Tb927.2.4210 (Phosphoenolpyruvate carboxykinase) in Trypanosoma brucei

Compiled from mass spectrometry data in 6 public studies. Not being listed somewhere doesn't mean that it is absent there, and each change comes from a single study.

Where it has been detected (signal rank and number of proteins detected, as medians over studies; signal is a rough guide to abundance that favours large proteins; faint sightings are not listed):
* cultured cells: #63 of 3700 (4 studies, 19 to 210)
* bloodstream form: #120 of 3900 (1 study)

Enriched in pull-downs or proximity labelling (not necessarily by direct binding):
* TbVPS23 pull-down vs untagged control pull-down [anti-GFP pull-downs from cryomilled Trypanosoma brucei cells]: 3.9x (n=2)